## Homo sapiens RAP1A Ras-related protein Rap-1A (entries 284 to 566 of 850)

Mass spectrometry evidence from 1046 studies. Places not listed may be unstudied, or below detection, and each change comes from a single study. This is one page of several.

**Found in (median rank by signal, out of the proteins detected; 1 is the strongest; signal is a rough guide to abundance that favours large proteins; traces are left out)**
RPE1 cells: rank 1800 of 5100 (2 studies, 1100 to 2500)
cancer cell lines: rank 2100 of 6600 (1 study)
jejunal mucosa: rank 2100 of 6400 (1 study)
HUVEC: rank 2100 of 6500 (5 studies, 200 to 2700)
metastatic pancreatic ductal adenocarcinoma tumor: rank 2100 of 7000 (1 study)
adipose-derived stem cells: rank 1400 of 3100 (1 study)
conventional CD4+ T cells: rank 1400 of 3000 (1 study)
MCF-7 cells: rank 1900 of 5400 (21 studies, middle half 1400 to 3100)
SNU-387 cells: rank 2000 of 6300 (2 studies, 1300 to 2800)
kidney organoids: rank 1700 of 4200 (1 study)
WM239A cells: rank 2200 of 7200 (1 study)
SW1990 cells: rank 2200 of 7000 (1 study)
frontal lobe: rank 1400 of 3000 (1 study)
ileum: rank 1500 of 3500 (1 study)
placenta barrier model: rank 2200 of 7000 (1 study)
esophagus: rank 2000 of 5900 (2 studies, 240 to 3800)
glomeruli: rank 1600 of 4000 (2 studies, 1100 to 2200)
bone marrow mesenchymal stromal cells: rank 1800 of 4800 (2 studies, 1100 to 2600)
HEK293T cells: rank 2100 of 6100 (26 studies, middle half 820 to 2800)
placental villi: rank 1500 of 3200 (1 study)
breast: rank 1700 of 4200 (4 studies, 250 to 3000)
LGG275 astrocytoma cells: rank 1900 of 5300 (1 study)
ARPE-19 cells: rank 2100 of 6600 (2 studies, 240 to 4100)
cytotrophoblast progenitor cells: rank 1400 of 2900 (1 study)
CD4+CCR6+ T cells: rank 1900 of 5000 (1 study)
Calu-3 cells: rank 2300 of 7400 (2 studies, 2000 to 2600)
hTERT-BJ-5ta fibroblasts: rank 1300 of 2300 (1 study)
BT-20 cells: rank 2100 of 6000 (2 studies)
SF188 cells: rank 1400 of 2800 (1 study)
293T cells (Homo sapiens with Severe acute respiratory syndrome coronavirus 2): rank 2300 of 7600 (1 study)
valve interstitial cells: rank 2300 of 7600 (1 study)
iPSC-derived neurons: rank 2200 of 6800 (6 studies, 1800 to 2400)
1321N1 cells: rank 2800 of 11000 (1 study)
primary hepatocytes: rank 2000 of 5400 (2 studies, 1800 to 2200)
P12-ICHIKAWA cells: rank 1600 of 3300 (1 study)
HCT116 cells: rank 2100 of 6000 (22 studies, middle half 1600 to 2900)
OE33 cells: rank 1600 of 3700 (1 study)
sonicate fluid: rank 1400 of 2700 (1 study)
HMEC-1 cells: rank 1600 of 3300 (1 study)
iPSC-derived cardiomyocytes: rank 2100 of 6000 (5 studies, 610 to 4100)
AC16 cells: rank 2200 of 6500 (2 studies, 670 to 3700)
olfactory mucosa: rank 1600 of 3300 (1 study)
pleura: rank 2100 of 5500 (1 study)
HFE145 cells: rank 1400 of 2400 (1 study)
HepG2 cells: rank 2300 of 7000 (16 studies, middle half 880 to 2900)
lymphoblastoid cells: rank 1700 of 3600 (2 studies, 520 to 2800)
SK-N-BE(2)-C cells: rank 1900 of 4700 (1 study)
tumor: rank 2200 of 6200 (1 study)
HEK293 cells: rank 2300 of 6700 (30 studies, middle half 1700 to 3000)
KM12 cells: rank 2100 of 5500 (2 studies, 1700 to 2500)
HepaRG cells: rank 1300 of 2200 (2 studies, 1200 to 1400)
memory T cells: rank 2100 of 5500 (1 study)
meibomian gland carcinoma cells: rank 1700 of 3800 (1 study)
HT-29 cells: rank 2700 of 9100 (3 studies, 400 to 3300)
skin organoid epidermis: rank 2400 of 7100 (1 study)
hTERT RPE-1 cells: rank 2400 of 7100 (3 studies, 820 to 3500)
fibroblasts: rank 2200 of 6000 (4 studies, 1600 to 2500)
SU.86.86 cells: rank 2500 of 7900 (1 study)
QH cells: rank 1700 of 3500 (1 study)
A431 cells: rank 2300 of 6200 (2 studies, 2200 to 2300)
osteoblasts: rank 2400 of 7100 (1 study)
A375 cells: rank 2200 of 5800 (11 studies, middle half 770 to 2700)
A673 cells: rank 2200 of 5900 (2 studies, 1900 to 2500)
prefrontal cortex: rank 2700 of 8500 (1 study)
placental villi (Homo sapiens with Zika virus): rank 1600 of 3200 (1 study)
cancer-associated fibroblasts: rank 2400 of 6700 (2 studies, 1600 to 3200)
cardiac fibroblasts: rank 1800 of 3900 (1 study)
293T cells: rank 2200 of 5400 (2 studies, 2100 to 2300)
KM12L4a cells: rank 2200 of 5600 (1 study)
SeAx cells: rank 1700 of 3500 (1 study)
synovial fibroblasts: rank 2300 of 6000 (1 study)
MDA-MB-231 cells: rank 2200 of 5700 (19 studies, middle half 1600 to 3100)
ABC-1 cells: rank 1700 of 3300 (1 study)
Calu-3 cells (Homo sapiens with Severe acute respiratory syndrome coronavirus 2): rank 2600 of 7400 (3 studies, 2000 to 4600)
stem cell-derived cardiomyocyte aggregates: rank 1900 of 4000 (1 study)
motor cortex: rank 1700 of 3000 (1 study)
colon mucosa: rank 1700 of 3300 (3 studies, 400 to 1800)
SNU-C5 cells (Homo sapiens with Escherichia coli): rank 2900 of 9100 (1 study)
RCC4 cells: rank 2400 of 6300 (1 study)
BJ-5ta cells: rank 2400 of 6400 (1 study)
WI-38 cells: rank 1500 of 2500 (1 study)
3D bone model: rank 1800 of 3300 (1 study)
proximal tubular epithelial cells: rank 2400 of 6400 (1 study)
trophoblast stem cells: rank 2200 of 5200 (2 studies, 2000 to 2400)
OECM-1 cells: rank 2500 of 6700 (1 study)
MRC-5 cells (Homo sapiens with Simian adenovirus Y25 with Severe acute respiratory syndrome coronavirus 2): rank 2300 of 5900 (1 study)
intestinal epithelial cell monolayers: rank 2300 of 5500 (1 study)
N/TERT-1 keratinocytes: rank 2500 of 6900 (1 study)
BT40 cells: rank 2100 of 4600 (1 study)
astrocytes: rank 2000 of 4000 (2 studies, 430 to 3500)
hippocampus: rank 2000 of 4100 (2 studies, 1200 to 2800)
cardiac organoids: rank 2200 of 5200 (2 studies, 1800 to 2700)
HK-2 cells (Homo sapiens with Severe acute respiratory syndrome coronavirus 2): rank 2000 of 4300 (1 study)
peripheral blood AML blasts: rank 2300 of 5500 (1 study)
Caco-2 cells (Homo sapiens with Severe acute respiratory syndrome coronavirus 2): rank 2700 of 7400 (1 study)
HFFF-TERT fibroblasts (Homo sapiens with Vaccinia virus): rank 2600 of 6900 (2 studies, 860 to 4400)
SNU-C5 cells: rank 2800 of 8000 (1 study)
fibroblastic foci: rank 1600 of 2700 (1 study)
Caki-1 cells: rank 1700 of 2800 (2 studies, 1000 to 2300)
kidney cortex: rank 2200 of 4600 (2 studies, 1000 to 3300)
KBM-7 cells: rank 2800 of 7500 (1 study)
imBMEP-A cells: rank 1900 of 3500 (1 study)
liver metastasis: rank 2700 of 7000 (1 study)
glioblastoma stem cells: rank 1700 of 2900 (2 studies, 1500 to 1900)
lung adenocarcinoma cells: rank 2700 of 7100 (2 studies, 1500 to 3900)
jejunal enteroids: rank 2600 of 6700 (1 study)
LN-229 cells: rank 1700 of 2900 (1 study)
SK-OV-3 cells: rank 2000 of 3900 (2 studies, 2000 to 2100)
gastric cancer cell lines: rank 2800 of 7500 (1 study)
MOLM-13 cells: rank 2800 of 7600 (2 studies, 1900 to 3800)
HFFF-TERT fibroblasts: rank 2700 of 6900 (2 studies, 900 to 4500)
NCI-H1568 cells: rank 2700 of 7200 (1 study)
DLD-1 cells: rank 2600 of 6600 (5 studies, 1800 to 4000)
epidermal keratinocytes: rank 1900 of 3400 (2 studies, 1500 to 2300)
retinal pigment epithelium: rank 2800 of 7100 (1 study)
Huh7 xenograft tumor (Homo sapiens with Mus musculus): rank 2200 of 4400 (1 study)
NCI-H292 cells: rank 2500 of 6000 (1 study)
Caco-2 cells: rank 2700 of 6800 (3 studies, 2500 to 4200)
naive pluripotent stem cells: rank 2200 of 4300 (1 study)
RD cells: rank 2900 of 7700 (2 studies, 2500 to 3200)
hepatocytes: rank 2100 of 4100 (5 studies, 880 to 3100)
skin fibroblasts: rank 2200 of 4400 (7 studies, 1300 to 2300)
bone marrow plasma cells: rank 2200 of 4400 (2 studies, 550 to 3800)
T47D cells: rank 2200 of 4300 (6 studies, 600 to 4000)
SK-MEL-2 cells: rank 2700 of 6600 (1 study)
oral squamous cell carcinoma: rank 2300 of 4600 (1 study)
perirhinal cortex: rank 2300 of 4900 (1 study)
paraganglioma: rank 2000 of 3500 (1 study)
naive T cells: rank 2500 of 5400 (1 study)
HCC1937 cells: rank 2100 of 4100 (1 study)
THP-1 cells (Homo sapiens with Semliki Forest virus): rank 2400 of 4900 (1 study)
KARPAS-45 cells: rank 2000 of 3400 (1 study)
MUTZ-3 cells: rank 2200 of 4200 (1 study)
peripheral blood leukocytes: rank 2200 of 4100 (1 study)
SUM159PT cells: rank 2700 of 6400 (2 studies, 1700 to 3700)
QBI-293 cells: rank 2800 of 7000 (1 study)
SH-SY5Y cells: rank 3000 of 7500 (9 studies, middle half 2000 to 3900)
LPS141 cells: rank 2800 of 6600 (1 study)
hepatocyte-like cells: rank 2000 of 3300 (1 study)
KURAMOCHI cells: rank 2500 of 5100 (1 study)
MRC-5 cells: rank 2100 of 3500 (3 studies, 810 to 2200)
fibroblasts (Homo sapiens with Murine respirovirus): rank 3000 of 7300 (1 study)
BT-474 cells: rank 3000 of 7300 (2 studies, 1800 to 4200)
SCC13 cells: rank 2300 of 4400 (1 study)
HaCaT cells (Homo sapiens with Human alphaherpesvirus 1): rank 2700 of 5800 (1 study)
foreskin fibroblasts: rank 2500 of 5100 (2 studies, 1900 to 3200)
SW480 cells: rank 3100 of 7400 (4 studies, 340 to 4300)
intracellular in epithelial cells (Pseudomonas aeruginosa with Homo sapiens): rank 2300 of 4200 (1 study)
MIA PaCa-2 cells: rank 2500 of 5100 (7 studies, 680 to 4500)
enteroids: rank 2800 of 6300 (1 study)
hematopoietic stem cells: rank 2100 of 3500 (1 study)
AGS cells: rank 2600 of 5300 (3 studies, 2600 to 4100)
iPSC-derived astrocytes: rank 3000 of 6800 (4 studies, 1700 to 4300)
CD34+ bone marrow cells: rank 2300 of 4100 (1 study)
NB4 cells: rank 2500 of 4900 (2 studies, 1100 to 4000)
rectal cancer: rank 2300 of 4000 (1 study)
OCI-AML3 cells: rank 2400 of 4300 (3 studies, 1100 to 4200)
MDA-MB-468 cells: rank 2700 of 5600 (5 studies, 1700 to 3800)
ovarian tumor: rank 3100 of 7300 (3 studies, 150 to 3600)
T24 cells: rank 3200 of 7700 (2 studies, 2800 to 3700)
NCI-H1650 cells: rank 2100 of 3300 (1 study)
pheochromocytoma cells: rank 2200 of 3600 (1 study)
T-REx-293 cells: rank 3500 of 8900 (1 study)
craniopharyngioma: rank 2200 of 3600 (1 study)
SCC-25 cells: rank 2100 of 3300 (1 study)
hepatic stellate cells: rank 3000 of 6400 (1 study)
LS180 cells: rank 3900 of 11000 (1 study)
OV231 cells: rank 3100 of 7200 (1 study)
pelvis: rank 2800 of 5400 (1 study)
HL-60 cells: rank 2800 of 5500 (2 studies, 1800 to 3700)
liver sinusoidal endothelial cells: rank 3100 of 6800 (1 study)
OCI-Ly1 cells: rank 3400 of 7900 (1 study)
A549 cells (Homo sapiens with Influenza A virus): rank 3500 of 8600 (3 studies, 360 to 4700)
HUVEC-CS cells: rank 2900 of 5900 (1 study)
ECRF24 cells: rank 2200 of 3300 (1 study)
HaCaT cells: rank 3200 of 7100 (4 studies, 340 to 4500)
HBEC3-KT cells: rank 2600 of 4600 (1 study)
colorectal cancer organoids: rank 2600 of 4600 (2 studies, 1600 to 3600)
OVCAR-3 cells: rank 3600 of 8700 (2 studies, 3400 to 3700)
AsPC-1 cells: rank 3100 of 6700 (1 study)
Ewing sarcoma xenograft tumors (Homo sapiens with Mus musculus): rank 2900 of 5600 (1 study)
blastocyst: rank 2900 of 5800 (1 study)
premotor cortex: rank 2400 of 3700 (1 study)
RPTEC/TERT1 cells: rank 2400 of 4000 (1 study)
C3A cells: rank 2300 of 3400 (1 study)
A549 cells: rank 3400 of 7400 (15 studies, middle half 700 to 4200)
HT-1080 cells: rank 3200 of 6600 (4 studies, 1600 to 5000)
dermal microvascular endothelial cells: rank 3100 of 6500 (1 study)
A1847 cells: rank 2600 of 4400 (1 study)
BeWo b30 cells: rank 2500 of 4000 (1 study)
ES-2 cells: rank 2700 of 4800 (1 study)
GP2d cells: rank 3100 of 6200 (1 study)
DAOY cells: rank 3100 of 5900 (2 studies, 3000 to 3100)
peripheral blood mononuclear cells: rank 2400 of 3700 (2 studies, 1500 to 3300)
HLE-B3 cells: rank 2700 of 4600 (1 study)
D283 Med cells: rank 3900 of 9600 (1 study)
U937 cells: rank 2900 of 5400 (6 studies, 1200 to 4900)
colon cancer cells: rank 3100 of 6100 (1 study)
induced neurons: rank 3300 of 6700 (4 studies, 1600 to 4900)
OCI-AML2 cells: rank 2900 of 5200 (2 studies, 2100 to 3700)
AC16 cells (Homo sapiens with Severe acute respiratory syndrome coronavirus 2): rank 2700 of 4400 (1 study)
CaOV3 cells: rank 2900 of 5000 (1 study)
HFFF-TERT fibroblasts (Homo sapiens with human cytomegalovirus): rank 3100 of 5800 (1 study)
OVSAHO cells: rank 2900 of 5000 (1 study)
Jurkat cells: rank 3200 of 6300 (10 studies, middle half 2300 to 3800)
pancreatic duct-like organoids: rank 2900 of 5200 (2 studies, 2200 to 3600)
lentoid bodies: rank 3800 of 8700 (1 study)
dermal lymphatic endothelial cells: rank 2800 of 4600 (1 study)
bone marrow mesenchymal progenitor cells: rank 2400 of 3500 (1 study)
Burkitt lymphoma tumor: rank 2900 of 4900 (1 study)
low-grade serous ovarian carcinoma cell lines: rank 3000 of 5500 (1 study)
Kasumi-1 cells: rank 3000 of 5200 (2 studies, 2200 to 3800)
peripheral blood leukemia cells: rank 3100 of 5600 (3 studies, 2600 to 3200)
coronary artery smooth muscle cells: rank 2600 of 3800 (1 study)
pancreatic stellate cells: rank 2800 of 4200 (1 study)
DKFZ-BT66 cells: rank 3200 of 5700 (1 study)
U1 cells (Homo sapiens with Human immunodeficiency virus 1): rank 3400 of 6400 (1 study)
Ishikawa cells: rank 3500 of 6800 (1 study)
AMO-1 cells: rank 3100 of 5300 (1 study)
WaGa cells (Homo sapiens with Merkel cell polyomavirus): rank 2800 of 4200 (1 study)
coronary artery endothelial cells: rank 3000 of 4800 (1 study)
1BR3-hTERT cells: rank 3700 of 7400 (1 study)
pluripotent stem cells: rank 3200 of 5600 (1 study)
MM.1S cells: rank 3100 of 5400 (5 studies, 2400 to 5200)
embryoid bodies: rank 2900 of 4700 (1 study)
pancreatic neuroendocrine neoplasm: rank 3600 of 7000 (1 study)
K029A cells: rank 3500 of 6600 (1 study)
Huh7 cells (Homo sapiens with SARS coronavirus): rank 3500 of 6500 (1 study)
GAMG cells: rank 3600 of 7000 (2 studies, 3200 to 4000)
cholangiocytes: rank 3800 of 7500 (1 study)
embryonic stem cells: rank 3700 of 7100 (2 studies, 3600 to 3800)
Panc 10.05 cells: rank 3200 of 5500 (1 study)
HSMM-C3 cells: rank 2800 of 4100 (1 study)
MCF7 and T47D cells: rank 3800 of 7400 (1 study)
bone marrow mesenchymal stem cells: rank 3700 of 7100 (1 study)
trophectoderm-like cells: rank 4100 of 8600 (1 study)
pericytes: rank 3600 of 6500 (1 study)
iPSC-derived neural cells: rank 4000 of 8300 (1 study)
gingival fibroblasts (Homo sapiens with Human alphaherpesvirus 1): rank 3200 of 5200 (1 study)
ovarian carcinoma: rank 3000 of 4400 (1 study)
leukemic stem/progenitor cells: rank 3900 of 7800 (1 study)
IGROV1 cells: rank 3200 of 5200 (1 study)
tumor pericytes: rank 3400 of 5600 (1 study)
RH36 cells: rank 2900 of 4300 (1 study)
luminal progenitor cells: rank 3400 of 5800 (1 study)
T2 cells: rank 3100 of 4700 (1 study)
HEL92.1.7 cells: rank 3500 of 5800 (1 study)
DKFZ-BT40 cells: rank 3400 of 5600 (1 study)
fibroblasts (Homo sapiens with human cytomegalovirus): rank 3700 of 6600 (1 study)
Panc-1 cells: rank 3700 of 6600 (5 studies, 3200 to 5500)
SK-MEL-28 cells: rank 4800 of 11000 (1 study)
A549 cells (Homo sapiens with Human adenovirus C serotype 5): rank 3500 of 5600 (1 study)
osteosarcoma cells: rank 4000 of 7100 (1 study)
RKO cells: rank 3700 of 6300 (4 studies, 720 to 4700)
Huh7 cells (Homo sapiens with MERS coronavirus): rank 3900 of 6900 (1 study)
bladder cancer cell lines: rank 3300 of 4900 (1 study)
SD-1 cells: rank 3600 of 5700 (1 study)
pericytes (Homo sapiens with Severe acute respiratory syndrome coronavirus 2): rank 3800 of 6500 (1 study)
kidney tubular epithelial cells: rank 4600 of 9200 (1 study)
lymphoma cell lines: rank 4600 of 9100 (1 study)
ovarian clear cell carcinoma cells: rank 3800 of 6100 (1 study)
MOLT-4 cells: rank 3800 of 6100 (1 study)
iPSC-derived neuronal cells: rank 4200 of 7600 (1 study)
cervical squamous cell carcinoma cells: rank 3900 of 6300 (1 study)
UT-7 cells: rank 3700 of 5900 (1 study)
TEX cells: rank 4000 of 6800 (1 study)
pericytes (Homo sapiens with Human immunodeficiency virus 1 with Severe acute respiratory syndrome coronavirus 2): rank 4000 of 6500 (1 study)
ME-1 cells: rank 3700 of 5800 (1 study)
mesenchymal stem cells: rank 4300 of 7500 (1 study)
A549 cells (Homo sapiens with Influenza B virus): rank 3600 of 5300 (1 study)
melanoma: rank 4200 of 7300 (3 studies, 280 to 4700)
U251 cells: rank 4000 of 6500 (2 studies, 3400 to 4600)
SIG-M5 cells: rank 3800 of 5800 (1 study)
CD34+ hematopoietic stem/progenitor cells: rank 4200 of 7000 (1 study)
astrocytes (Homo sapiens with Human immunodeficiency virus 1 with Severe acute respiratory syndrome coronavirus 2): rank 3800 of 5600 (1 study)
Ewing sarcoma cells: rank 4300 of 7300 (1 study)
KG-1 cells: rank 3900 of 6000 (1 study)
HPAC cells: rank 4000 of 6100 (1 study)
astrocytes (Homo sapiens with Severe acute respiratory syndrome coronavirus 2): rank 3800 of 5600 (1 study)
OCI-AML5 cells: rank 3900 of 5900 (1 study)
Mono-Mac-6 cells: rank 4000 of 6000 (1 study)
PL-21 cells: rank 3900 of 5700 (1 study)
LM2 cells: rank 4400 of 7400 (1 study)